Proteins co-purifying with HA-tagged wild-type GABARAP-L2 from human HEK293T cells, compared with an HA-only control

GABARAP-L2 (GATE-16) is one of the ATG8-family autophagy modifiers that are attached to membranes during autophagosome formation and recruit proteins carrying LC3-interacting region (LIR) motifs. The kinase TBK1 phosphorylates it at serines 87 and 88. Here HEK293T cells were transfected with HA-tagged wild-type GABARAP-L2 or an HA-only control plasmid, and anti-HA immunoprecipitates were analysed by label-free mass spectrometry to find proteins bound to the bait.

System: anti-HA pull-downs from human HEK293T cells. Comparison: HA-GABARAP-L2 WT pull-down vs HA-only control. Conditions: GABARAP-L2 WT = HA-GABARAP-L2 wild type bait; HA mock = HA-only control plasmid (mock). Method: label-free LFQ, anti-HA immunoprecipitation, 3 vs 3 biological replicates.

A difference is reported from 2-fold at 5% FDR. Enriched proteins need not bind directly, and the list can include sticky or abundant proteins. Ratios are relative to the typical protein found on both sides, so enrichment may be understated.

Of 567 proteins compared, 58 were enriched.

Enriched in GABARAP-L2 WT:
ATG7, Ubiquitin-like modifier-activating enzyme ATG7	170x, 3/3 agree, q=0.0002
IMMT, MICOS complex subunit MIC60	17x, 3/3 agree, q=0.01
HADHA, Trifunctional enzyme subunit alpha, mitochondrial	9.8x, 3/3 agree, q=0.01
SAFB, Scaffold attachment factor B1	8.6x, 3/3 agree, q=0.01
RPS27A/UBB/UBC, Ubiquitin-ribosomal protein eS31 fusion protein	4.8x, 3/3 agree, q=0.01
RPL35A, Large ribosomal subunit protein eL33	3.4x, 3/3 agree, q=0.03

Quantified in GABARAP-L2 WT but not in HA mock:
NEK9, Serine/threonine-protein kinase Nek9	3/3 replicates
TP53BP1, TP53-binding protein 1	3/3 replicates
RABGAP1, Rab GTPase-activating protein 1	3/3 replicates
IPO5, Importin-5	3/3 replicates
NEDD4, E3 ubiquitin-protein ligase NEDD4	3/3 replicates
PCM1, Pericentriolar material 1 protein	3/3 replicates
KBTBD6, Kelch repeat and BTB domain-containing protein 6	3/3 replicates
MIB1, E3 ubiquitin-protein ligase MIB1	3/3 replicates
TBC1D5, TBC1 domain family member 5	3/3 replicates
CEP131, Centrosomal protein of 131 kDa	3/3 replicates
KEAP1, Kelch-like ECH-associated protein 1	3/3 replicates
NBR1, Next to BRCA1 gene 1 protein	3/3 replicates
KIF7, Kinesin-like protein KIF7	3/3 replicates
WDR62, WD repeat-containing protein 62	3/3 replicates
RUFY1, RUN and FYVE domain-containing protein 1	3/3 replicates
CCPG1, Cell cycle progression protein 1	3/3 replicates
TBK1, Serine/threonine-protein kinase TBK1	3/3 replicates
RAB11FIP5, Rab11 family-interacting protein 5	3/3 replicates
TBC1D2B, TBC1 domain family member 2B	3/3 replicates
RABGAP1L, Rab GTPase-activating protein 1-like	3/3 replicates
RB1CC1, RB1-inducible coiled-coil protein 1	3/3 replicates
WDR11, WD repeat-containing protein 11	3/3 replicates
UFC1, Ubiquitin-fold modifier-conjugating enzyme 1	3/3 replicates
BSDC1, BSD domain-containing protein 1	3/3 replicates
RCN2, Reticulocalbin-2	3/3 replicates
PI4K2A, Phosphatidylinositol 4-kinase type 2-alpha	3/3 replicates
PIBF1, Progesterone-induced-blocking factor 1	3/3 replicates
PRKCI, Protein kinase C iota type	3/3 replicates
FRYL, Protein furry homolog-like	3/3 replicates
TTBK2, Tau-tubulin kinase 2	3/3 replicates
NEDD4L, E3 ubiquitin-protein ligase NEDD4-like	3/3 replicates
BLM, RecQ-like DNA helicase BLM	3/3 replicates
CALU, Calumenin	3/3 replicates
AZI2, 5-azacytidine-induced protein 2	3/3 replicates
CC2D1B, Coiled-coil and C2 domain-containing protein 1B	3/3 replicates
APEH, Acylamino-acid-releasing enzyme	3/3 replicates
ULK1, Serine/threonine-protein kinase ULK1	3/3 replicates
TBC1D31, TBC1 domain family member 31	3/3 replicates
USP28, Ubiquitin carboxyl-terminal hydrolase 28	3/3 replicates
NAT10, RNA cytidine acetyltransferase	3/3 replicates
NIPSNAP1, Protein NipSnap homolog 1	3/3 replicates
SLC25A13, Electrogenic aspartate/glutamate antiporter SLC25A13, mitochondrial	3/3 replicates
NVL, Nuclear valosin-containing protein-like	3/3 replicates
CARMIL1, F-actin-uncapping protein LRRC16A	3/3 replicates
OFD1, Centriole and centriolar satellite protein OFD1	3/3 replicates
TEX264, Testis-expressed protein 264	3/3 replicates
CCDC61, Centrosomal protein CCDC61	3/3 replicates
FAM91A1, Protein FAM91A1	3/3 replicates
ZNRD2, Protein ZNRD2	3/3 replicates
BRIX1, Ribosome biogenesis protein BRX1 homolog	3/3 replicates
WDFY3, WD repeat and FYVE domain-containing protein 3	3/3 replicates
C17orf75, Protein Njmu-R1	3/3 replicates

ATG7, the E1-like enzyme that activates ATG8 proteins before lipidation, is the most strongly enriched partner. Many of the other enriched proteins are known LIR-containing ATG8 binders, including NBR1, KEAP1, TBC1D5, KBTBD6, NEK9, and the centriolar satellite proteins PCM1 and CEP131. Mitochondrial proteins such as MIC60 (IMMT) and HADHA are also enriched, but they are common background in overexpression pull-downs and should be read with caution.